Danio rerio msi2b (Musashi RNA-binding protein 2b)

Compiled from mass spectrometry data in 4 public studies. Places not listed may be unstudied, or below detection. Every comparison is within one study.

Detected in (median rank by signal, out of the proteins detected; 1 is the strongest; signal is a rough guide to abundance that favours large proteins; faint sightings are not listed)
atrium — #1300 of 5300 (1 study)
ventricle — #1700 of 5000 (1 study)
eye — #1700 of 2700 (1 study)
larval trunk — #3200 of 5700 (1 study)
PAC2 cells — #3600 of 6400 (1 study)